EIF4ENIF1 – Eukaryotic translation initiation factor 4E nuclear import factor 1, Bos taurus

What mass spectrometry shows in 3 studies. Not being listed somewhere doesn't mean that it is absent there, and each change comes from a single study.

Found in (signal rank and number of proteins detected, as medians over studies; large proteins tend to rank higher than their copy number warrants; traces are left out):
  oocytes | no. 390 of 560 (1 study)
  4-6 cell embryo | no. 920 of 1600 (1 study)
  embryo | no. 1100 of 1700 (1 study)
  8-12 cell embryo | no. 1100 of 1600 (1 study)